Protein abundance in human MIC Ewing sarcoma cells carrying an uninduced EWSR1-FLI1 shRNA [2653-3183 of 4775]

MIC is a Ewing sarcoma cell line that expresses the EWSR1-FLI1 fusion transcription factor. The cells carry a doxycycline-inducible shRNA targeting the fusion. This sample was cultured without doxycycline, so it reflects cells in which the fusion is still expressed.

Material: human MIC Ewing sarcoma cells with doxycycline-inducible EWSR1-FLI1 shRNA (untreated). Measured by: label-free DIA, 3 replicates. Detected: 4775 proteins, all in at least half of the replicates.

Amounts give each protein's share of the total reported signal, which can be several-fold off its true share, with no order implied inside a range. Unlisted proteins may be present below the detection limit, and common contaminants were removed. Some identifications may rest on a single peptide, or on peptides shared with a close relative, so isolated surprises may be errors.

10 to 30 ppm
  AAR2, Protein AAR2 homolog
  ABAT, 4-aminobutyrate aminotransferase, mitochondrial
  ABCC1, Multidrug resistance-associated protein 1
  ABHD14B, Putative protein-lysine deacylase ABHD14B
  ABI1, Abl interactor 1
  ACADSB, Short/branched chain specific acyl-CoA dehydrogenase, mitochondrial
  ACAP2, Arf-GAP with coiled-coil, ANK repeat and PH domain-containing protein 2
  ACOT13, Acyl-coenzyme A thioesterase 13
  ACSS1, Acetyl-coenzyme A synthetase 2-like, mitochondrial
  ACTN2, Alpha-actinin-2
  ADA, Adenosine deaminase
  ADD2, Beta-adducin
  ADPGK, ADP-dependent glucokinase
  AFG2A, ATPase family gene 2 protein homolog A
  AGFG1, Arf-GAP domain and FG repeat-containing protein 1
  ALG2, Alpha-1,3/1,6-mannosyltransferase ALG2
  ANTXR1, Anthrax toxin receptor 1
  AP2S1, AP-2 complex subunit sigma
  AP3M1, AP-3 complex subunit mu-1
  ARFGAP3, ADP-ribosylation factor GTPase-activating protein 3
  ARGLU1, Arginine and glutamate-rich protein 1
  ARID1B, AT-rich interactive domain-containing protein 1B
  ARMC6, Armadillo repeat-containing protein 6
  ARPIN, Arpin
  ARRB2, Beta-arrestin-2
  ASAH1, Acid ceramidase
  ASCC1, Activating signal cointegrator 1 complex subunit 1
  ASF1B, Histone chaperone ASF1B
  ASPH, Aspartyl/asparaginyl beta-hydroxylase
  ASRGL1, Isoaspartyl peptidase/L-asparaginase
  ATG16L1, Autophagy-related protein 16-1
  ATG4B, Cysteine protease ATG4B
  ATG5, Autophagy protein 5
  ATP5PD, ATP synthase peripheral stalk subunit d, mitochondrial
  ATP6AP1, V-type proton ATPase subunit S1
  BACC1, BPTF-associated chromatin complex component 1
  BAG5, BAG family molecular chaperone regulator 5
  BANF1, Barrier-to-autointegration factor
  BCKDHA, 2-oxoisovalerate dehydrogenase subunit alpha, mitochondrial
  BCKDHB, 2-oxoisovalerate dehydrogenase subunit beta, mitochondrial
  BCL2L13, Bcl-2-like protein 13
  BLM, RecQ-like DNA helicase BLM
  BRAT1, Integrator complex assembly factor BRAT1
  BRD2, Bromodomain-containing protein 2
  BUD31, Protein BUD31 homolog
  C11orf98, Uncharacterized protein C11orf98
  C8orf33, UPF0488 protein C8orf33
  CADM1, Cell adhesion molecule 1
  CAND2, Cullin-associated NEDD8-dissociated protein 2
  CAP2, Adenylyl cyclase-associated protein 2
  CARHSP1, Calcium-regulated heat-stable protein 1
  CASC3, Protein CASC3
  CASK, Peripheral plasma membrane protein CASK
  CAST, Calpastatin
  CCDC12, Coiled-coil domain-containing protein 12
  CCDC86, Coiled-coil domain-containing protein 86
  CCNB1, G2/mitotic-specific cyclin-B1
  CCNK, Cyclin-K
  CD163L1, Scavenger receptor cysteine-rich type 1 protein M160
  CD2AP, CD2-associated protein
  CD59, CD59 glycoprotein
  CDCA7L, Cell division cycle-associated 7-like protein
  CENPB, Major centromere autoantigen B
  CENPV, Centromere protein V
  CEP131, Centrosomal protein of 131 kDa
  CEP250, Centrosome-associated protein CEP250
  CEP290, Centrosomal protein of 290 kDa
  CFAP20, Cilia- and flagella-associated protein 20
  CFL2, Cofilin-2
  CGGBP1, CGG triplet repeat-binding protein 1
  CGN, Cingulin
  CHAF1A, Chromatin assembly factor 1 subunit A
  CHAF1B, Chromatin assembly factor 1 subunit B
  CHD2, Chromodomain-helicase-DNA-binding protein 2
  CHD8, Chromodomain-helicase-DNA-binding protein 8
  CHID1, Chitinase domain-containing protein 1
  CIAO1, Probable cytosolic iron-sulfur protein assembly protein CIAO1
  CIP2A, Protein CIP2A
  CISD2, CDGSH iron-sulfur domain-containing protein 2
  CIT, Citron Rho-interacting kinase
  CMSS1, Protein CMSS1
  CMTR1, Cap-specific mRNA (nucleoside-2'-O-)-methyltransferase 1
  CNBP, CCHC-type zinc finger nucleic acid binding protein
  CNOT10, CCR4-NOT transcription complex subunit 10
  CNOT2, CCR4-NOT transcription complex subunit 2
  CNPY3, Protein canopy homolog 3
  COIL, Coilin
  COQ3, Ubiquinone biosynthesis O-methyltransferase, mitochondrial
  CORO7, Coronin-7
  COX7A2, Cytochrome c oxidase subunit 7A2, mitochondrial
  CPNE4, Copine-4
  CPSF4, Cleavage and polyadenylation specificity factor subunit 4
  CRLF3, Cytokine receptor-like factor 3
  CRYZL1, Quinone oxidoreductase-like protein 1
  CTBP2, C-terminal-binding protein 2
  CTCF, Transcriptional repressor CTCF
  CTTNBP2NL, CTTNBP2 N-terminal-like protein
  CUL4A, Cullin-4A
  CWC22, Pre-mRNA-splicing factor CWC22 homolog
  CXADR, Coxsackievirus and adenovirus receptor
  CYB5A, Cytochrome b5
  DCP1A, mRNA-decapping enzyme 1A
  DCTN3, Dynactin subunit 3
  DCUN1D1, DCN1-like protein 1
  DDX52, Probable ATP-dependent RNA helicase DDX52
  DENND4C, DENN domain-containing protein 4C
  DHPS, Deoxyhypusine synthase
  DHX40, Probable ATP-dependent RNA helicase DHX40
  DHX57, Putative ATP-dependent RNA helicase DHX57
  DICER1, Endoribonuclease Dicer
  DIS3L2, DIS3-like exonuclease 2
  DLGAP5, Disks large-associated protein 5
  DNMT3A, DNA (cytosine-5)-methyltransferase 3A
  DPP7, Dipeptidyl peptidase 2
  DR1, Protein Dr1
  DRG2, Developmentally-regulated GTP-binding protein 2
  DTD1, D-aminoacyl-tRNA deacylase 1
  ECI2, Enoyl-CoA delta isomerase 2
  ECSIT, Evolutionarily conserved signaling intermediate in Toll pathway, mitochondrial
  EIF2D, Eukaryotic translation initiation factor 2D
  EMC2, ER membrane protein complex subunit 2
  EPN3, Epsin-3
  ERCC6L, DNA excision repair protein ERCC-6-like
  ERG28, Ergosterol biosynthetic protein 28 homolog
  ERGIC1, Endoplasmic reticulum-Golgi intermediate compartment protein 1
  ERI3, ERI1 exoribonuclease 3
  ERMP1, Endoplasmic reticulum metallopeptidase 1
  ESCO1, N-acetyltransferase ESCO1
  EXOC2, Exocyst complex component 2
  EXOC3, Exocyst complex component 3
  EXOC5, Exocyst complex component 5
  EXOC6, Exocyst complex component 6
  EXOC6B, Exocyst complex component 6B
  EXOSC1, Exosome complex component CSL4
  EXOSC4, Exosome complex component RRP41
  EXOSC5, Exosome complex component RRP46
  EYA3, Protein phosphatase EYA3
  FAM120A, Constitutive coactivator of PPAR-gamma-like protein 1
  FAM171A2, Protein FAM171A2
  FAM20B, Glycosaminoglycan xylosylkinase
  FAM3C, Protein FAM3C
  FAM50A, Protein FAM50A
  FARP1, FERM, ARHGEF and pleckstrin domain-containing protein 1
  FIP1L1, Pre-mRNA 3'-end-processing factor FIP1
  FIS1, Mitochondrial fission 1 protein
  FKBP14, Peptidyl-prolyl cis-trans isomerase FKBP14
  FNTB, Protein farnesyltransferase subunit beta
  FRYL, Protein furry homolog-like
  FXR2, RNA-binding protein FXR2
  FYCO1, FYVE and coiled-coil domain-containing protein 1
  GAK, Cyclin-G-associated kinase
  GALE, UDP-glucose 4-epimerase
  GBP1, Guanylate-binding protein 1
  GCC2, GRIP and coiled-coil domain-containing protein 2
  GCLM, Glutamate--cysteine ligase regulatory subunit
  GGCX, Vitamin K-dependent gamma-carboxylase
  GLA, Alpha-galactosidase A
  GLMN, Glomulin
  GMFB, Glia maturation factor beta
  GNG12, Guanine nucleotide-binding protein G(I)/G(S)/G(O) subunit gamma-12
  GNPAT, Dihydroxyacetone phosphate acyltransferase
  GOLGA3, Golgin subfamily A member 3
  GOPC, Golgi-associated PDZ and coiled-coil motif-containing protein
  GPKOW, G-patch domain and KOW motifs-containing protein
  GPSM1, G-protein-signaling modulator 1
  GRPEL1, GrpE protein homolog 1, mitochondrial
  GSK3A, Glycogen synthase kinase-3 alpha
  GSPT2, Eukaryotic peptide chain release factor GTP-binding subunit ERF3B
  GSTK1, Glutathione S-transferase kappa 1
  GSTT1, Glutathione S-transferase theta-1
  GTF3C5, General transcription factor 3C polypeptide 5
  GUK1, Guanylate kinase
  GUSB, Beta-glucuronidase
  H1-2, Histone H1.2
  H3-4, Histone H3.1t
  HARS2, Histidine--tRNA ligase, mitochondrial
  HAS1, Hyaluronan synthase 1
  HDHD2, Haloacid dehalogenase-like hydrolase domain-containing protein 2
  HEATR6, HEAT repeat-containing protein 6
  HERC5, E3 ISG15--protein ligase HERC5
  HEXIM1, Protein HEXIM1
  HINT1, Adenosine 5'-monophosphoramidase HINT1
  HIP1, Huntingtin-interacting protein 1
  HSDL2, Hydroxysteroid dehydrogenase-like protein 2
  HSP90AA5P, Putative heat shock protein HSP 90-alpha A5
  HSPA13, Heat shock 70 kDa protein 13
  IAH1, Isoamyl acetate-hydrolyzing esterase 1 homolog
  IFT172, Intraflagellar transport protein 172 homolog
  IFT27, Intraflagellar transport protein 27 homolog
  IGF2BP2, Insulin-like growth factor 2 mRNA-binding protein 2
  ILK, Scaffold protein ILK
  IMP3, U3 small nucleolar ribonucleoprotein protein IMP3
  IMP4, U3 small nucleolar ribonucleoprotein protein IMP4
  INTS11, Integrator complex subunit 11
  INTS14, Integrator complex subunit 14
  INTS7, Integrator complex subunit 7
  INTS9, Integrator complex subunit 9
  IQGAP2, Ras GTPase-activating-like protein IQGAP2
  IRF2BP1, Interferon regulatory factor 2-binding protein 1
  IRGQ, Immunity-related GTPase family Q protein
  IRS2, Insulin receptor substrate 2
  ITM2A, Integral membrane protein 2A
  ITPK1, Inositol-tetrakisphosphate 1-kinase
  ITPR3, Inositol 1,4,5-trisphosphate-gated calcium channel ITPR3
  IWS1, Protein IWS1 homolog
  JAM3, Junctional adhesion molecule C
  JPH1, Junctophilin-1
  KDM2A, Lysine-specific demethylase 2A
  KIF14, Kinesin-like protein KIF14
  KIF15, Kinesin-like protein KIF15
  KIF3A, Kinesin-like protein KIF3A
  KIFBP, KIF-binding protein
  KIRREL1, Kin of IRRE-like protein 1
  KMT2A, Histone-lysine N-methyltransferase 2A
  KMT2C, Histone-lysine N-methyltransferase 2C
  L2HGDH, L-2-hydroxyglutarate dehydrogenase, mitochondrial
  LAMP1, Lysosome-associated membrane glycoprotein 1
  LARS2, Leucine--tRNA ligase, mitochondrial
  LCLAT1, Lysocardiolipin acyltransferase 1
  LEMD2, LEM domain-containing protein 2
  LEMD3, Inner nuclear membrane protein Man1
  LENG8, Leukocyte receptor cluster member 8
  LGALSL, Galectin-related protein
  LIG3, DNA ligase 3
  LLGL1, Lethal(2) giant larvae protein homolog 1
  LMO7, LIM domain only protein 7
  LMTK2, Serine/threonine-protein kinase LMTK2
  LONP2, Lon protease homolog 2, peroxisomal
  LPCAT2, Lysophosphatidylcholine acyltransferase 2
  LPP, Lipoma-preferred partner
  LSG1, Large subunit GTPase 1 homolog
  LSM12, Protein LSM12
  LTN1, E3 ubiquitin-protein ligase listerin
  LYRM7, Complex III assembly factor LYRM7
  LYZ, Lysozyme C
  MAD1L1, Mitotic spindle assembly checkpoint protein MAD1
  MAGED1, Melanoma-associated antigen D1
  MAGT1, Dolichyl-diphosphooligosaccharide--protein glycosyltransferase subunit MAGT1
  MAN1A2, Mannosyl-oligosaccharide 1,2-alpha-mannosidase IB
  MAP1B, Microtubule-associated protein 1B
  MAP3K21, Mitogen-activated protein kinase kinase kinase 21
  MAPK14, Mitogen-activated protein kinase 14
  MARCHF5, E3 ubiquitin-protein ligase MARCHF5
  MCAM, Cell surface glycoprotein MUC18
  MCCC1, Methylcrotonoyl-CoA carboxylase subunit alpha, mitochondrial
  MED23, Mediator of RNA polymerase II transcription subunit 23
  METTL16, RNA N(6)-adenosine-methyltransferase METTL16
  MFN2, Mitofusin-2
  MGA, MAX gene-associated protein
  MGME1, Mitochondrial genome maintenance exonuclease 1
  MLF2, Myeloid leukemia factor 2
  MLH1, DNA mismatch repair protein Mlh1
  MMRN2, Multimerin-2
  MON2, Protein MON2 homolog
  MORF4L2, Mortality factor 4-like protein 2
  MPDU1, Mannose-P-dolichol utilization defect 1 protein
  MRC2, C-type mannose receptor 2
  MROH1, Maestro heat-like repeat-containing protein family member 1
  MRPL12, Large ribosomal subunit protein bL12m
  MRPL13, Large ribosomal subunit protein uL13m
  MRPL21, Large ribosomal subunit protein bL21m
  MRPL22, Large ribosomal subunit protein uL22m
  MRPL23, Large ribosomal subunit protein uL23m
  MRPL3, Large ribosomal subunit protein uL3m
  MRPL39, Large ribosomal subunit protein mL39
  MRPL58, Large ribosomal subunit protein mL62
  MRPL9, Large ribosomal subunit protein bL9m
  MRPS15, Small ribosomal subunit protein uS15m
  MRPS18A, Large ribosomal subunit protein mL66
  MRPS23, Small ribosomal subunit protein mS23
  MRPS26, Small ribosomal subunit protein mS26
  MRPS31, Small ribosomal subunit protein mS31
  MRPS5, Small ribosomal subunit protein uS5m
  MRPS7, Small ribosomal subunit protein uS7m
  MRRF, Ribosome-recycling factor, mitochondrial
  MSI2, RNA-binding protein Musashi homolog 2
  MTA3, Metastasis-associated protein MTA3
  MTCH1, Mitochondrial carrier homolog 1
  MTPAP, Poly(A) RNA polymerase, mitochondrial
  MTR, Methionine synthase
  MYL1, Myosin light chain 1/3, skeletal muscle isoform
  MYOF, Myoferlin
  NAV1, Neuron navigator 1
  NBAS, NBAS subunit of NRZ tethering complex
  NCBP2, Nuclear cap-binding protein subunit 2
  NCK1, SH2/SH3 adapter protein NCK1
  NCOA6, Nuclear receptor coactivator 6
  NCSTN, Nicastrin
  NDC80, Kinetochore protein NDC80 homolog
  NDRG2, Protein NDRG2
  NDUFS8, NADH dehydrogenase [ubiquinone] iron-sulfur protein 8, mitochondrial
  NECAP1, Adaptin ear-binding coat-associated protein 1
  NEDD1, Protein NEDD1
  NEDD8, Ubiquitin-like protein NEDD8
  NEFH, Neurofilament heavy polypeptide
  NEU2, Sialidase-2
  NFIC, Nuclear factor 1 C-type
  NGDN, Neuroguidin
  NHEJ1, Non-homologous end-joining factor 1
  NIPSNAP3A, Protein NipSnap homolog 3A
  NIT1, Deaminated glutathione amidase
  NMD3, 60S ribosomal export protein NMD3
  NME3, Nucleoside diphosphate kinase 3
  NME4, Nucleoside diphosphate kinase, mitochondrial
  NOP10, H/ACA ribonucleoprotein complex subunit 3
  NPC2, NPC intracellular cholesterol transporter 2
  NSD2, Histone-lysine N-methyltransferase NSD2
  NT5C3A, Cytosolic 5'-nucleotidase 3A
  NTMT1, N-terminal Xaa-Pro-Lys N-methyltransferase 1
  NUCB2, Nucleobindin-2
  NUDT3, Diphosphoinositol polyphosphate phosphohydrolase 1
  NUP37, Nucleoporin Nup37
  NUP62, Nuclear pore glycoprotein p62
  OAS3, 2'-5'-oligoadenylate synthase 3
  OCIAD2, OCIA domain-containing protein 2
  ORC2, Origin recognition complex subunit 2
  ORC4, Origin recognition complex subunit 4
  OS9, Protein OS-9
  OSCP1, Protein OSCP1
  OSTC, Oligosaccharyltransferase complex subunit OSTC
  P4HTM, Transmembrane prolyl 4-hydroxylase
  PALM2AKAP2, PALM2-AKAP2 fusion protein
  PATJ, InaD-like protein
  PATL1, Protein PAT1 homolog 1
  PAXBP1, PAX3- and PAX7-binding protein 1
  PBXIP1, Pre-B-cell leukemia transcription factor-interacting protein 1
  PCLAF, PCNA-associated factor
  PCYT2, Ethanolamine-phosphate cytidylyltransferase
  PDPR, Pyruvate dehydrogenase phosphatase regulatory subunit, mitochondrial
  PDXDC1, Pyridoxal-dependent decarboxylase domain-containing protein 1
  PDYN, Proenkephalin-B
  PEX14, Peroxisomal membrane protein PEX14
  PFDN2, Prefoldin subunit 2
  PHF14, PHD finger protein 14
  PHF3, PHD finger protein 3
  PHF5A, PHD finger-like domain-containing protein 5A
  PICALM, Phosphatidylinositol-binding clathrin assembly protein
  PIGU, GPI-anchor transamidase component PIGU
  PIK3C2A, Phosphatidylinositol 4-phosphate 3-kinase C2 domain-containing subunit alpha
  PIK3R4, Phosphoinositide 3-kinase regulatory subunit 4
  PIN4, Peptidyl-prolyl cis-trans isomerase NIMA-interacting 4
  PIP4K2C, Phosphatidylinositol 5-phosphate 4-kinase type-2 gamma
  PIWIL1, Piwi-like protein 1
  PLCG2, 1-phosphatidylinositol 4,5-bisphosphate phosphodiesterase gamma-2
  PNKP, Bifunctional polynucleotide phosphatase/kinase
  POLB, DNA polymerase beta
  POLR2G, DNA-directed RNA polymerase II subunit RPB7
  POLR3B, DNA-directed RNA polymerase III subunit RPC2
  PON2, Serum paraoxonase/arylesterase 2
  PPFIA1, Liprin-alpha-1
  PPIE, Peptidyl-prolyl cis-trans isomerase E
  PPIL3, Peptidyl-prolyl cis-trans isomerase-like 3
  PPM1A, Protein phosphatase 1A
  PPP1R14B, Protein phosphatase 1 regulatory subunit 14B
  PPP2R5C, Serine/threonine-protein phosphatase 2A 56 kDa regulatory subunit gamma isoform
  PPP3CA, Protein phosphatase 3 catalytic subunit alpha
  PPP4R3B, Serine/threonine-protein phosphatase 4 regulatory subunit 3B
  PRAF2, PRA1 family protein 2
  PREPL, Prolyl endopeptidase-like
  PRKAA1, 5'-AMP-activated protein kinase catalytic subunit alpha-1
  PRKACA, cAMP-dependent protein kinase catalytic subunit alpha
  PRKACB, cAMP-dependent protein kinase catalytic subunit beta
  PRKCI, Protein kinase C iota type
  PRPF38A, Pre-mRNA-splicing factor 38A
  PRR36, Proline-rich protein 36
  PSMD9, 26S proteasome non-ATPase regulatory subunit 9
  PSMG1, Proteasome assembly chaperone 1
  PSMG3, Proteasome assembly chaperone 3
  PTDSS1, Phosphatidylserine synthase 1
  PTPN2, Tyrosine-protein phosphatase non-receptor type 2
  PUM2, Pumilio homolog 2
  PUS1, Pseudouridylate synthase 1 homolog
  PWP1, Periodic tryptophan protein 1 homolog
  PYGM, Glycogen phosphorylase, muscle form
  RAB11B, Ras-related protein Rab-11B
  RAB12, Ras-related protein Rab-12
  RAB23, Ras-related protein Rab-23
  RAB4A, Ras-related protein Rab-4A
  RAB8A, Ras-related protein Rab-8A
  RABGAP1L, Rab GTPase-activating protein 1-like
  RABGGTA, Geranylgeranyl transferase type-2 subunit alpha
  RALBP1, RalA-binding protein 1
  RANBP9, Ran-binding protein 9
  RAP1A, Ras-related protein Rap-1A
  RAP1GDS1, Rap1 GTPase-GDP dissociation stimulator 1
  RAP2B, Ras-related protein Rap-2b
  RAPGEF6, Rap guanine nucleotide exchange factor 6
  RASSF2, Ras association domain-containing protein 2
  RBM33, RNA-binding protein 33
  RBM42, RNA-binding protein 42
  RBM5, RNA-binding protein 5
  RCL1, RNA 3'-terminal phosphate cyclase-like protein
  RCN1, Reticulocalbin-1
  RDH14, Retinol dehydrogenase 14
  REEP5, Receptor expression-enhancing protein 5
  RER1, Protein RER1
  RHOG, Rho-related GTP-binding protein RhoG
  RIC1, Guanine nucleotide exchange factor subunit RIC1
  RIOK1, Serine/threonine-protein kinase RIO1
  RLIG1, RNA ligase 1
  RNASEH2B, Ribonuclease H2 subunit B
  RNF2, E3 ubiquitin-protein ligase RING2
  RPL26L1, Ribosomal protein uL24-like
  RPL37, Large ribosomal subunit protein eL37
  RPP25, Ribonuclease P protein subunit p25
  RPP38, Ribonuclease P protein subunit p38
  RPRD1A, Regulation of nuclear pre-mRNA domain-containing protein 1A
  RPS6KA3, Ribosomal protein S6 kinase alpha-3
  RSRC2, Arginine/serine-rich coiled-coil protein 2
  S100A14, Protein S100-A14
  SAMD1, Sterile alpha motif domain-containing protein 1
  SAP30BP, SAP30-binding protein
  SAR1B, Small COPII coat GTPase SAR1B
  SCAMP1, Secretory carrier-associated membrane protein 1
  SCML2, Sex comb on midleg-like protein 2
  SDAD1, Protein SDA1 homolog
  SDF4, 45 kDa calcium-binding protein
  SEC16A, Protein transport protein Sec16A
  SEC24A, Protein transport protein Sec24A
  SEC24B, Protein transport protein Sec24B
  SENP3, Sentrin-specific protease 3
  SEPTIN3, Neuronal-specific septin-3
  SERPINA5, Plasma serine protease inhibitor
  SH3D19, SH3 domain-containing protein 19
  SH3GLB1, Endophilin-B1
  SH3GLB2, Endophilin-B2
  SHMT1, Serine hydroxymethyltransferase, cytosolic
  SHPK, Sedoheptulokinase
  SHTN1, Shootin-1
  SLC1A4, Neutral amino acid transporter A
  SLC25A22, Mitochondrial glutamate carrier 1
  SLC27A4, Long-chain fatty acid transport protein 4
  SLC7A5, Large neutral amino acids transporter small subunit 1
  SLFN5, Schlafen family member 5
  SLTM, SAFB-like transcription modulator
  SMAD4, Mothers against decapentaplegic homolog 4
  SMARCD2, SWI/SNF-related matrix-associated actin-dependent regulator of chromatin subfamily D member 2
  SMNDC1, Survival of motor neuron-related-splicing factor 30
  SMYD5, Protein-lysine N-trimethyltransferase SMYD5
  SNRPB, Small nuclear ribonucleoprotein-associated proteins B and B'
  SNRPC, U1 small nuclear ribonucleoprotein C
  SNTB2, Beta-2-syntrophin
  SOAT1, Sterol O-acyltransferase 1
  SP1, Transcription factor Sp1
  SPATS2, Spermatogenesis-associated serine-rich protein 2
  SPC25, Kinetochore protein Spc25
  SPCS1, Signal peptidase complex subunit 1
  SPCS3, Signal peptidase complex subunit 3
  SPG21, Maspardin
  SPN, Leukosialin
  SRC, Proto-oncogene tyrosine-protein kinase Src
  SREK1, Splicing regulatory glutamine/lysine-rich protein 1
  SRP19, Signal recognition particle 19 kDa protein
  SRPK1, SRSF protein kinase 1
  SRR, Serine racemase
  SSU72, RNA polymerase II subunit A C-terminal domain phosphatase SSU72
  STAG1, Cohesin subunit SA-1
  STK3, Serine/threonine-protein kinase 3
  STK38L, Serine/threonine-protein kinase 38-like
  STRIP1, Striatin-interacting protein 1
  STX16, Syntaxin-16
  STX6, Syntaxin-6
  STX8, Syntaxin-8
  STXBP3, Syntaxin-binding protein 3
  SUGP1, SURP and G-patch domain-containing protein 1
  SURF6, Surfeit locus protein 6
  SUZ12, Polycomb protein SUZ12
  SYAP1, Synapse-associated protein 1
  SYNGR1, Synaptogyrin-1
  SYNGR2, Synaptogyrin-2
  SYNJ2, Synaptojanin-2
  SYNM, Synemin
  TAB1, TGF-beta-activated kinase 1 and MAP3K7-binding protein 1
  TCAF1, TRPM8 channel-associated factor 1
  TELO2, Telomere length regulation protein TEL2 homolog
  TERF2IP, Telomeric repeat-binding factor 2-interacting protein 1
  TFCP2, Alpha-globin transcription factor CP2
  TGFB1, Transforming growth factor beta-1 proprotein
  THBS1, Thrombospondin-1
  TKFC, Triokinase/FMN cyclase
  TLN2, Talin-2
  TMA16, Translation machinery-associated protein 16
  TMCO1, Calcium load-activated calcium channel
  TMED7, Transmembrane emp24 domain-containing protein 7
  TMEM165, Putative divalent cation/proton antiporter TMEM165
  TMEM205, Transmembrane protein 205
  TMEM230, Transmembrane protein 230
  TMEM97, Sigma intracellular receptor 2
  TMUB1, Transmembrane and ubiquitin-like domain-containing protein 1
  TMX2, Thioredoxin-related transmembrane protein 2
  TONSL, Tonsoku-like protein
  TP53BP2, Apoptosis-stimulating of p53 protein 2
  TP53RK, EKC/KEOPS complex subunit TP53RK
  TPP1, Tripeptidyl-peptidase 1
  TPRN, Taperin
  TRAPPC3, Trafficking protein particle complex subunit 3
  TSC2, Tuberin
  TSEN15, tRNA-splicing endonuclease subunit Sen15
  TSPYL5, Testis-specific Y-encoded-like protein 5
  TTC27, Tetratricopeptide repeat protein 27
  TTC28, Tetratricopeptide repeat protein 28
  TTC4, Tetratricopeptide repeat protein 4
  TUBB2B, Tubulin beta-2B chain
  TUBGCP2, Gamma-tubulin complex component 2
  TXNRD2, Thioredoxin reductase 2, mitochondrial
  UBE2E1, Ubiquitin-conjugating enzyme E2 E1
  UBE2R2, Ubiquitin-conjugating enzyme E2 R2
  UBE4A, Ubiquitin conjugation factor E4 A
  UBL4A, Ubiquitin-like protein 4A
  UFC1, Ubiquitin-fold modifier-conjugating enzyme 1
  UNC119B, Protein unc-119 homolog B
  UPF2, Regulator of nonsense transcripts 2
  URB2, Unhealthy ribosome biogenesis protein 2 homolog
  USP15, Ubiquitin carboxyl-terminal hydrolase 15
  VPS18, Vacuolar protein sorting-associated protein 18 homolog
  VPS25, Vacuolar protein-sorting-associated protein 25
  VPS28, Vacuolar protein sorting-associated protein 28 homolog
  VPS4A, Vacuolar protein sorting-associated protein 4A
  VPS52, Vacuolar protein sorting-associated protein 52 homolog
  WDHD1, WD repeat and HMG-box DNA-binding protein 1
  WDR45B, WD repeat domain phosphoinositide-interacting protein 3
  WDR46, WD repeat-containing protein 46
  WDR75, WD repeat-containing protein 75
  YTHDF3, YTH domain-containing family protein 3
  YY1, Transcriptional repressor protein YY1
  ZBTB11, Zinc finger and BTB domain-containing protein 11
  ZC3HC1, Zinc finger C3HC-type protein 1
  ZEB2, Zinc finger E-box-binding homeobox 2
  ZFP91, E3 ubiquitin-protein ligase ZFP91
  ZMYND11, Zinc finger MYND domain-containing protein 11
  ZNF444, Zinc finger protein 444